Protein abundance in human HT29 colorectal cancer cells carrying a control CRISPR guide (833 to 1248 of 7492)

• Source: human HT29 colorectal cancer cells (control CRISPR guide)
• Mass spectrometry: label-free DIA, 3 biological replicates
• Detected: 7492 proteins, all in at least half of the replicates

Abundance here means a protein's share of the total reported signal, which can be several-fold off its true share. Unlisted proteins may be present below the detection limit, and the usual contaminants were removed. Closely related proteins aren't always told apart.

833. AP2B1; 150 ppm
834. UBE2O; 150 ppm
835. SAFB; 150 ppm
836. NUDT21; 150 ppm
837. TCERG1; 150 ppm
838. RFK; 150 ppm
839. DERL1; 150 ppm
840. CSTB; 150 ppm
841. PHF5A; 150 ppm
842. UBAP2L; 150 ppm
843. POLR2A; 150 ppm
844. MAGI1; 150 ppm
845. TRA2B; 150 ppm
846. DIABLO; 150 ppm
847. PSME1; 150 ppm
848. USP20; 150 ppm
849. LSM2; 150 ppm
850. CEP97; 150 ppm
851. ARPC3; 150 ppm
852. PRKAR1A; 150 ppm
853. CPSF2; 150 ppm
854. DNAJA2; 150 ppm
855. C5orf22; 150 ppm
856. RBM14; 150 ppm
857. APRT; 150 ppm
858. RPL37; 150 ppm
859. SRRM1; 150 ppm
860. CDV3; 150 ppm
861. ETFB; 150 ppm
862. POLR1C; 150 ppm
863. GRB2; 150 ppm
864. RPN2; 150 ppm
865. PPAT; 150 ppm
866. PAFAH1B3; 150 ppm
867. GLUD1; 150 ppm
868. ELOC; 150 ppm
869. LMNB2; 150 ppm
870. TBCB; 150 ppm
871. ATP5F1E/ATP5F1EP2; 150 ppm
872. EIF1AD; 150 ppm
873. TSN; 150 ppm
874. PRPF6; 150 ppm
875. C11orf98; 150 ppm
876. KIF5B; 150 ppm
877. NCAPG; 150 ppm
878. CHD4; 150 ppm
879. MYDGF; 150 ppm
880. BLMH; 150 ppm
881. FARSB; 150 ppm
882. AARS1; 150 ppm
883. CCDC43; 150 ppm
884. CHID1; 150 ppm
885. MAGEB2; 150 ppm
886. CPNE1; 150 ppm
887. ALDH18A1; 150 ppm
888. EIF2S2; 150 ppm
889. EFHD2; 150 ppm
890. UBE2S; 150 ppm
891. DDB1; 140 ppm
892. RPF1; 140 ppm
893. TXNDC12; 140 ppm
894. CBX5; 140 ppm
895. ANXA4; 140 ppm
896. PSMD6; 140 ppm
897. ACTR1A; 140 ppm
898. TFG; 140 ppm
899. TXNRD1; 140 ppm
900. HACD3; 140 ppm
901. PSMD12; 140 ppm
902. ANXA11; 140 ppm
903. NOP2; 140 ppm
904. ENO2; 140 ppm
905. VBP1; 140 ppm
906. PPIF; 140 ppm
907. AIMP1; 140 ppm
908. MCTS1; 140 ppm
909. RRM1; 140 ppm
910. DRG1; 140 ppm
911. CTNND1; 140 ppm
912. PLXNB2; 140 ppm
913. LAMC1; 140 ppm
914. MKI67; 140 ppm
915. LETM1; 140 ppm
916. PSMD1; 140 ppm
917. MAT2B; 140 ppm
918. KLC2; 140 ppm
919. HNRNPUL2; 140 ppm
920. PRMT5; 140 ppm
921. EDF1; 140 ppm
922. RAD50; 140 ppm
923. UBE2M; 140 ppm
924. DLAT; 140 ppm
925. NAA10; 140 ppm
926. ARHGAP18; 140 ppm
927. RNH1; 140 ppm
928. PABPN1; 140 ppm
929. CRK; 140 ppm
930. SRRT; 140 ppm
931. COPG1; 140 ppm
932. CNPY2; 140 ppm
933. RPA3; 140 ppm
934. COX7A2; 140 ppm
935. UBQLN4; 140 ppm
936. WRNIP1; 140 ppm
937. G6PD; 140 ppm
938. PSPC1; 140 ppm
939. EIF5B; 140 ppm
940. DUT; 140 ppm
941. DPM1; 140 ppm
942. PRPF3; 140 ppm
943. MYL9; 140 ppm
944. HINT1; 140 ppm
945. BCAP31; 140 ppm
946. RBBP4; 140 ppm
947. SURF4; 140 ppm
948. HP1BP3; 140 ppm
949. GIPC1; 140 ppm
950. IMMT; 140 ppm
951. NGRN; 140 ppm
952. MARS1; 140 ppm
953. CMTR1; 140 ppm
954. LBR; 140 ppm
955. UFD1; 140 ppm
956. KIF1C; 130 ppm
957. TMED9; 130 ppm
958. USP5; 130 ppm
959. TOMM20; 130 ppm
960. PTRH2; 130 ppm
961. PIK3CB; 130 ppm
962. VPS4B; 130 ppm
963. DNAJC13; 130 ppm
964. MVD; 130 ppm
965. CAT; 130 ppm
966. PPP3CA; 130 ppm
967. SF3B4; 130 ppm
968. TTLL12; 130 ppm
969. NDUFS1; 130 ppm
970. CAD; 130 ppm
971. DNAJC7; 130 ppm
972. SARS1; 130 ppm
973. RPRD1A; 130 ppm
974. ARF5; 130 ppm
975. TRIM25; 130 ppm
976. ATP2A2; 130 ppm
977. SLC7A5; 130 ppm
978. NOC3L; 130 ppm
979. MRPL1; 130 ppm
980. CAV1; 130 ppm
981. DYNC1LI1; 130 ppm
982. PPP1R7; 130 ppm
983. ZWINT; 130 ppm
984. NSUN4; 130 ppm
985. RSBN1; 130 ppm
986. COPA; 130 ppm
987. PALLD; 130 ppm
988. STX6; 130 ppm
989. EIF4A2; 130 ppm
990. SOD2; 130 ppm
991. ZMYM3; 130 ppm
992. MTA2; 130 ppm
993. EIF3M; 130 ppm
994. TIA1; 130 ppm
995. RPP14; 130 ppm
996. NUP210; 130 ppm
997. NUP107; 130 ppm
998. TMOD3; 130 ppm
999. DLGAP5; 130 ppm
1000. CUL3; 130 ppm
1001. SSR3; 130 ppm
1002. IPO7; 130 ppm
1003. HADHA; 130 ppm
1004. UQCRC1; 130 ppm
1005. BRIX1; 130 ppm
1006. SUMO1P1; 130 ppm
1007. DKC1; 130 ppm
1008. CALU; 130 ppm
1009. PGAM5; 130 ppm
1010. RAB8A; 130 ppm
1011. HCFC1; 130 ppm
1012. FRAS1; 130 ppm
1013. RPL7L1; 130 ppm
1014. CNN2; 130 ppm
1015. CTNNA1; 130 ppm
1016. GTF2F2; 130 ppm
1017. VAT1; 130 ppm
1018. PSMB7; 130 ppm
1019. PFDN6; 130 ppm
1020. STT3A; 130 ppm
1021. XRN2; 130 ppm
1022. PDXDC1; 130 ppm
1023. NUDT5; 130 ppm
1024. ELOB; 130 ppm
1025. EI24; 130 ppm
1026. HAT1; 130 ppm
1027. WDR77; 130 ppm
1028. CKAP4; 130 ppm
1029. GET3; 120 ppm
1030. MAD2L1; 120 ppm
1031. G3BP2; 120 ppm
1032. PLS3; 120 ppm
1033. ACP1; 120 ppm
1034. RAB2A; 120 ppm
1035. LYPLA2; 120 ppm
1036. GSPT1; 120 ppm
1037. SRRM2; 120 ppm
1038. SAP18; 120 ppm
1039. IDH3A; 120 ppm
1040. ASCC3; 120 ppm
1041. HPRT1; 120 ppm
1042. DDX1; 120 ppm
1043. UTP14A; 120 ppm
1044. COPB1; 120 ppm
1045. KRR1; 120 ppm
1046. NDUFA9; 120 ppm
1047. TOMM40; 120 ppm
1048. ITGAV; 120 ppm
1049. NAA50; 120 ppm
1050. SRP72; 120 ppm
1051. RAB25; 120 ppm
1052. RBM28; 120 ppm
1053. ABHD10; 120 ppm
1054. COG2; 120 ppm
1055. CENPF; 120 ppm
1056. PBK; 120 ppm
1057. AP2S1; 120 ppm
1058. OTUD6B; 120 ppm
1059. ADSS2; 120 ppm
1060. NDUFAF3; 120 ppm
1061. DNMT1; 120 ppm
1062. GRWD1; 120 ppm
1063. MZT2B; 120 ppm
1064. CUTC; 120 ppm
1065. PGRMC1; 120 ppm
1066. DEK; 120 ppm
1067. HLA-A; 120 ppm
1068. MT-ATP6; 120 ppm
1069. MTREX; 120 ppm
1070. SRSF11; 120 ppm
1071. DNAJC8; 120 ppm
1072. RRM2; 120 ppm
1073. SMG1; 120 ppm
1074. TMCO1; 120 ppm
1075. NDUFV2; 120 ppm
1076. DNAJC9; 120 ppm
1077. CHP1; 120 ppm
1078. PES1; 120 ppm
1079. USP14; 120 ppm
1080. ACACA; 120 ppm
1081. ENSA; 120 ppm
1082. ADSL; 120 ppm
1083. AIMP2; 120 ppm
1084. BCLAF1; 120 ppm
1085. ECI1; 120 ppm
1086. MRM2; 120 ppm
1087. ADAR; 120 ppm
1088. CCDC6; 120 ppm
1089. PCCA; 120 ppm
1090. PRPF8; 120 ppm
1091. PFKL; 120 ppm
1092. TUBB2A; 120 ppm
1093. TWF1; 120 ppm
1094. RNPS1; 120 ppm
1095. SPR; 120 ppm
1096. TSEN2; 120 ppm
1097. MRPL39; 120 ppm
1098. ADISSP; 120 ppm
1099. HADHB; 120 ppm
1100. ASL; 120 ppm
1101. CORO1C; 120 ppm
1102. NAT10; 120 ppm
1103. CTSB; 120 ppm
1104. ACTR3; 120 ppm
1105. UBXN1; 120 ppm
1106. NUP43; 120 ppm
1107. DDX51; 120 ppm
1108. LAMP2; 120 ppm
1109. PUM3; 120 ppm
1110. WDR70; 120 ppm
1111. SCAF1; 120 ppm
1112. VAPB; 120 ppm
1113. IL18; 120 ppm
1114. PDLIM1; 120 ppm
1115. UBE3C; 120 ppm
1116. DHCR24; 120 ppm
1117. DAZAP1; 120 ppm
1118. WDR46; 120 ppm
1119. RAC1; 120 ppm
1120. CCDC124; 120 ppm
1121. SNX3; 120 ppm
1122. CMPK1; 120 ppm
1123. PPIH; 120 ppm
1124. LSM6; 120 ppm
1125. SLC25A1; 110 ppm
1126. AQR; 110 ppm
1127. RTRAF; 110 ppm
1128. RAB18; 110 ppm
1129. ARMC1; 110 ppm
1130. LSM7; 110 ppm
1131. KTN1; 110 ppm
1132. SLC25A22; 110 ppm
1133. MTCH2; 110 ppm
1134. COPZ1; 110 ppm
1135. CAPN2; 110 ppm
1136. CAPZA2; 110 ppm
1137. UPF1; 110 ppm
1138. IMPA1; 110 ppm
1139. UBE2K; 110 ppm
1140. DAP3; 110 ppm
1141. RRP1B; 110 ppm
1142. IQGAP1; 110 ppm
1143. POR; 110 ppm
1144. PDE12; 110 ppm
1145. SMU1; 110 ppm
1146. RECQL; 110 ppm
1147. PDCD6; 110 ppm
1148. SMARCA5; 110 ppm
1149. EIF4G2; 110 ppm
1150. DDX47; 110 ppm
1151. AIFM1; 110 ppm
1152. ZFR; 110 ppm
1153. FH; 110 ppm
1154. COG6; 110 ppm
1155. PTGES3; 110 ppm
1156. SUMO2; 110 ppm
1157. BAIAP2; 110 ppm
1158. ARHGAP12; 110 ppm
1159. USP39; 110 ppm
1160. NDUFB10; 110 ppm
1161. RBM4; 110 ppm
1162. UQCRFS1; 110 ppm
1163. H1-10; 110 ppm
1164. TSR1; 110 ppm
1165. NUP133; 110 ppm
1166. PDHA1; 110 ppm
1167. CCNDBP1; 110 ppm
1168. CNDP2; 110 ppm
1169. DYNLL1; 110 ppm
1170. VTA1; 110 ppm
1171. HNRNPUL1; 110 ppm
1172. KPNA1; 110 ppm
1173. STAU1; 110 ppm
1174. ITPRID2; 110 ppm
1175. ECPAS; 110 ppm
1176. VPS4A; 110 ppm
1177. ARPC1B; 110 ppm
1178. RER1; 110 ppm
1179. STAM; 110 ppm
1180. CAPG; 110 ppm
1181. MRPS23; 110 ppm
1182. MTHFD1L; 110 ppm
1183. TOMM34; 110 ppm
1184. UQCR10; 110 ppm
1185. UBFD1; 110 ppm
1186. MOB1A/MOB1B; 110 ppm
1187. MRPS34; 110 ppm
1188. MSH2; 110 ppm
1189. RCN1; 110 ppm
1190. THOC6; 110 ppm
1191. KATNA1; 110 ppm
1192. JUP; 110 ppm
1193. PSMG1; 110 ppm
1194. CTNNB1; 110 ppm
1195. TUBG1; 110 ppm
1196. TES; 110 ppm
1197. YARS2; 110 ppm
1198. IDI1; 110 ppm
1199. LUC7L2; 110 ppm
1200. CARM1; 110 ppm
1201. PPID; 110 ppm
1202. MYOF; 110 ppm
1203. VPS26A; 110 ppm
1204. NMT1; 110 ppm
1205. SDAD1; 110 ppm
1206. SDHB; 110 ppm
1207. SERPINB6; 110 ppm
1208. ZNRD2; 110 ppm
1209. DDX46; 100 ppm
1210. ENY2; 100 ppm
1211. SRPK1; 100 ppm
1212. TRMT1; 100 ppm
1213. HM13; 100 ppm
1214. GLRX3; 100 ppm
1215. CSNK1A1; 100 ppm
1216. TRMT112; 100 ppm
1217. S100A13; 100 ppm
1218. WDR43; 100 ppm
1219. RB1; 100 ppm
1220. SEC13; 100 ppm
1221. THOP1; 100 ppm
1222. CLINT1; 100 ppm
1223. TRUB1; 100 ppm
1224. PPP5C; 100 ppm
1225. PNN; 100 ppm
1226. RRP9; 100 ppm
1227. DSG2; 100 ppm
1228. CSDE1; 100 ppm
1229. SF3B6; 100 ppm
1230. DR1; 100 ppm
1231. RFC4; 100 ppm
1232. GSS; 100 ppm
1233. NT5DC1; 100 ppm
1234. NDUFA4; 100 ppm
1235. NAXE; 100 ppm
1236. WDR12; 100 ppm
1237. ABHD16A; 100 ppm
1238. TLK1; 100 ppm
1239. RTCB; 100 ppm
1240. STAT3; 100 ppm
1241. TOMM70; 100 ppm
1242. ARHGEF1; 100 ppm
1243. TBRG4; 100 ppm
1244. UHRF1; 100 ppm
1245. RAB13; 100 ppm
1246. PFDN4; 100 ppm
1247. ITGB4; 100 ppm
1248. MEN1; 100 ppm